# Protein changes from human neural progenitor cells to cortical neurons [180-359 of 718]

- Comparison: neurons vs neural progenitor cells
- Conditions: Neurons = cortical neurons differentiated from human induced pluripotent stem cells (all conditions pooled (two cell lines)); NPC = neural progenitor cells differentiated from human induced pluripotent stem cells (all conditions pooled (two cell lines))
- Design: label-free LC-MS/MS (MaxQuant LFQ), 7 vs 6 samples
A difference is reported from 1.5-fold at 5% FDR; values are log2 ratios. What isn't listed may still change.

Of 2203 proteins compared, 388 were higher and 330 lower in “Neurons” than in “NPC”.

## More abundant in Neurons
ACOX1 (Peroxisomal acyl-coenzyme A oxidase 1): +2.7; PRKACA (cAMP-dependent protein kinase catalytic subunit alpha): +2.7; TUBB3 (Tubulin beta-3 chain): +2.7; NSF (Vesicle-fusing ATPase): +2.6; OXCT1 (Succinyl-CoA:3-ketoacid coenzyme A transferase 1, mitochondrial): +2.6; PRKAR2A (cAMP-dependent protein kinase type II-alpha regulatory subunit): +2.6; VAMP2/VAMP3 (Vesicle-associated membrane protein 2): +2.6; CEP170 (Centrosomal protein of 170 kDa): +2.6; ARL8A/ARL8B (ADP-ribosylation factor-like protein 8A): +2.5.
ELAVL3 (ELAV-like protein 3): +2.5; GNAI1 (Guanine nucleotide-binding protein G(i) subunit alpha-1): +2.5; PCSK1N (ProSAAS): +2.4; VAT1L (Synaptic vesicle membrane protein VAT-1 homolog-like): +2.4; PRR36 (Proline-rich protein 36): +2.4; ENO2 (Gamma-enolase): +2.4; PYGL (Glycogen phosphorylase, liver form): +2.4; GNG2 (Guanine nucleotide-binding protein G(I)/G(S)/G(O) subunit gamma-2): +2.4; GPC2 (Glypican-2): +2.3.
ZNF765 (Zinc finger protein 765): +2.3; RHOT1 (Mitochondrial Rho GTPase 1): +2.3; MEIS2 (Homeobox protein Meis2): +2.3; ATP6V1D (V-type proton ATPase subunit D): +2.3; GNL1 (Guanine nucleotide-binding protein-like 1): +2.3; NEFL (Neurofilament light polypeptide): +2.3; CRMP1 (Dihydropyrimidinase-related protein 1): +2.2; VAT1 (Synaptic vesicle membrane protein VAT-1 homolog): +2.2; NNT (NAD(P) transhydrogenase, mitochondrial): +2.2.
NCDN (Neurochondrin): +2.2; RTN4 (Reticulon-4): +2.1; NEFM (Neurofilament medium polypeptide): +2.1; DYNLL2/DYNLL1 (Dynein light chain 2, cytoplasmic): +2.1; PCYOX1 (Prenylcysteine oxidase 1): +2.1; CTSD (Cathepsin D): +2.1; EBP (3-beta-hydroxysteroid-Delta(8),Delta(7)-isomerase): +2.0; RAB2A (Ras-related protein Rab-2A): +2.0; MACROH2A2 (Core histone macro-H2A.2): +2.0.
CLCN6 (H(+)/Cl(-) exchange transporter 6): +2.0; HP1BP3 (Heterochromatin protein 1-binding protein 3): +2.0; PREPL (Prolyl endopeptidase-like): +2.0; PAFAH1B3 (Platelet-activating factor acetylhydrolase IB subunit alpha1): +2.0; PACS1 (Phosphofurin acidic cluster sorting protein 1): +2.0; AK1 (Adenylate kinase isoenzyme 1): +2.0; WASF1 (Actin-binding protein WASF1): +1.9; PLBD2 (Putative phospholipase B-like 2): +1.9; LYPLA2 (Acyl-protein thioesterase 2): +1.9.
GNAS (Guanine nucleotide-binding protein G(s) subunit alpha isoforms short): +1.9; FTH1 (Ferritin heavy chain): +1.9; PDXK (Pyridoxal kinase): +1.9; HMGA1 (High mobility group protein HMG-I/HMG-Y): +1.9; GSTM3 (Glutathione S-transferase Mu 3): +1.9; STX7 (Syntaxin-7): +1.9; TUBA1A/TUBA3E (Tubulin alpha-1A chain): +1.9; CAT (Catalase): +1.9; ATP6V1E1 (V-type proton ATPase subunit E 1): +1.9.
TTYH3 (Protein tweety homolog 3): +1.8; MYEF2 (Myelin expression factor 2): +1.8; ATCAY (Caytaxin): +1.8; LIN7C (Protein lin-7 homolog C): +1.8; CYP51A1 (Lanosterol 14-alpha demethylase): +1.8; KIF5C (Kinesin heavy chain isoform 5C): +1.8; RAB39A (Ras-related protein Rab-39A): +1.8; FARSB (Phenylalanine--tRNA ligase beta subunit): +1.8; PAFAH1B1 (Platelet-activating factor acetylhydrolase IB subunit beta): +1.8.
ACP2 (Lysosomal acid phosphatase): +1.7; PKIA (cAMP-dependent protein kinase inhibitor alpha): +1.7; CLIP2 (CAP-Gly domain-containing linker protein 2): +1.7; ATP5PO (ATP synthase peripheral stalk subunit OSCP, mitochondrial): +1.7; SHTN1 (Shootin-1): +1.7; VDAC3 (Non-selective voltage-gated ion channel VDAC3): +1.7; ALDH2 (Aldehyde dehydrogenase, mitochondrial): +1.7; CDH2 (Cadherin-2): +1.7; ACOT7 (Cytosolic acyl coenzyme A thioester hydrolase): +1.7.
LRP1 (Prolow-density lipoprotein receptor-related protein 1): +1.7; MAP1B (Microtubule-associated protein 1B): +1.6; VPS35 (Vacuolar protein sorting-associated protein 35): +1.6; NUDT16L1 (Tudor-interacting repair regulator protein): +1.6; ATP6V1B2 (V-type proton ATPase subunit B, brain isoform): +1.6; CRABP1 (Cellular retinoic acid-binding protein 1): +1.6; GPSM1 (G-protein-signaling modulator 1): +1.6; TAGLN3 (Transgelin-3): +1.6; HDHD2 (Haloacid dehalogenase-like hydrolase domain-containing protein 2): +1.6.
PHYHIPL (Phytanoyl-CoA hydroxylase-interacting protein-like): +1.6; NECAP1 (Adaptin ear-binding coat-associated protein 1): +1.6; ATOX1 (Copper transport protein ATOX1): +1.6; ZNF428 (Zinc finger protein 428): +1.6; RELCH (RAB11-binding protein RELCH): +1.6; TIPRL (TIP41-like protein): +1.6; AP1G1 (AP-1 complex subunit gamma-1): +1.6; HK1 (Hexokinase-1): +1.6; BCLAF1 (Bcl-2-associated transcription factor 1): +1.6.

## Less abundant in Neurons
ITGAV (Integrin alpha-V): -1.9; ZYX (Zyxin): -1.9; SERPINH1 (Serpin H1): -1.9; ANXA2/ANXA2P2 (Annexin A2): -1.9; CRYZ (Quinone oxidoreductase): -1.9; SEPTIN9 (Septin-9): -1.8; MCM2 (DNA replication licensing factor MCM2): -1.8; MYL6 (Myosin light polypeptide 6): -1.8; CAPN2 (Calpain-2 catalytic subunit): -1.8; PARP1 (Poly [ADP-ribose] polymerase 1): -1.8; IGF2BP1 (Insulin-like growth factor 2 mRNA-binding protein 1): -1.8; MTAP (S-methyl-5'-thioadenosine phosphorylase): -1.8; CNN2 (Calponin-2): -1.8; DUT (Deoxyuridine 5'-triphosphate nucleotidohydrolase, mitochondrial): -1.8; TCEA1 (Transcription elongation factor A protein 1): -1.7; CA2 (Carbonic anhydrase 2): -1.7; SLC2A1 (Solute carrier family 2, facilitated glucose transporter member 1): -1.7; CAD (Multifunctional protein CAD): -1.7; FGF2 (Fibroblast growth factor 2): -1.7; ANP32B (Acidic leucine-rich nuclear phosphoprotein 32 family member B): -1.7; FSTL1 (Follistatin-related protein 1): -1.7; G3BP1 (Ras GTPase-activating protein-binding protein 1): -1.7; RDX (Radixin): -1.7; CDK1 (Cyclin-dependent kinase 1): -1.7; UBE2O ((E3-independent) E2 ubiquitin-conjugating enzyme): -1.7; MYL12A/MYL12B (Myosin regulatory light chain 12A): -1.6; NAP1L1 (Nucleosome assembly protein 1-like 1): -1.6; RRS1 (Ribosome biogenesis regulatory protein homolog): -1.6.
LBR (Delta(14)-sterol reductase LBR): -1.6; P4HA1 (Prolyl 4-hydroxylase subunit alpha-1): -1.6; PSME1 (Proteasome activator complex subunit 1): -1.5; IPO4 (Importin-4): -1.5; LTA4H (Leukotriene A-4 hydrolase): -1.5; GCN1 (Stalled ribosome sensor GCN1): -1.5; TUBG2/TUBG1 (Tubulin gamma-2 chain): -1.5; ESYT1 (Extended synaptotagmin-1): -1.5; MPST (3-mercaptopyruvate sulfurtransferase): -1.5; CALU (Calumenin): -1.5; CDK6 (Cyclin-dependent kinase 6): -1.5; NDE1 (Nuclear distribution protein nudE homolog 1): -1.5; PUF60 (Poly(U)-binding-splicing factor PUF60): -1.5; ALDH6A1 (Methylmalonate-semialdehyde/malonate-semialdehyde dehydrogenase [acylating], mitochondrial): -1.5; TPM4 (Tropomyosin alpha-4 chain): -1.5; COL14A1 (Collagen alpha-1(XIV) chain): -1.5; SNRPD2 (Small nuclear ribonucleoprotein Sm D2): -1.5; P3H1 (Prolyl 3-hydroxylase 1): -1.5; JPT2 (Jupiter microtubule associated homolog 2): -1.4; PHGDH (D-3-phosphoglycerate dehydrogenase): -1.4; DDX21 (Nucleolar RNA helicase 2): -1.4; PDIA4 (Protein disulfide-isomerase A4): -1.4; TPR (Nucleoprotein TPR): -1.4; EDF1 (Endothelial differentiation-related factor 1): -1.4; IGF2BP2 (Insulin-like growth factor 2 mRNA-binding protein 2): -1.4; ENO1 (Alpha-enolase): -1.4; HSP90AB4P (Putative heat shock protein HSP 90-beta 4): -1.4; RBBP4 (Histone-binding protein RBBP4): -1.4.
SUMO1 (Small ubiquitin-related modifier 1): -1.4; RBBP7 (Histone-binding protein RBBP7): -1.4; UBXN1 (UBX domain-containing protein 1): -1.4; ANXA6 (Annexin A6): -1.4; MCM6 (DNA replication licensing factor MCM6): -1.4; AHNAK (Neuroblast differentiation-associated protein AHNAK): -1.4; SEPTIN2 (Septin-2): -1.3; TWF1 (Twinfilin-1): -1.3; SERBP1 (SERPINE1 mRNA-binding protein 1): -1.3; TXNDC5 (Thioredoxin domain-containing protein 5): -1.3; PDIA6 (Protein disulfide-isomerase A6): -1.3; FABP5 (Fatty acid-binding protein 5): -1.3; EEF1D (Elongation factor 1-delta): -1.3; EIF3C/EIF3CL (Eukaryotic translation initiation factor 3 subunit C): -1.3; RCN1 (Reticulocalbin-1): -1.3; KPNB1 (Importin subunit beta-1): -1.3; SNRPD1 (Small nuclear ribonucleoprotein Sm D1): -1.3; EIF3G (Eukaryotic translation initiation factor 3 subunit G): -1.3; API5 (Apoptosis inhibitor 5): -1.3; RPS29 (Small ribosomal subunit protein uS14): -1.3; MANF (Mesencephalic astrocyte-derived neurotrophic factor): -1.3; MAT2A (S-adenosylmethionine synthase isoform type-2): -1.3; COL6A1 (Collagen alpha-1(VI) chain): -1.3; MYH9 (Myosin-9): -1.3; PDLIM1 (PDZ and LIM domain protein 1): -1.2; PSME2 (Proteasome activator complex subunit 2): -1.2; SPARC (SPARC): -1.2; TPM3 (Tropomyosin alpha-3 chain): -1.2.
SF3B2 (Splicing factor 3B subunit 2): -1.2; FKBP9 (Peptidyl-prolyl cis-trans isomerase FKBP9): -1.2; CHD4 (Chromodomain-helicase-DNA-binding protein 4): -1.2; EIF5 (Eukaryotic translation initiation factor 5): -1.2; ARID1A (AT-rich interactive domain-containing protein 1A): -1.2; PDLIM5 (PDZ and LIM domain protein 5): -1.2.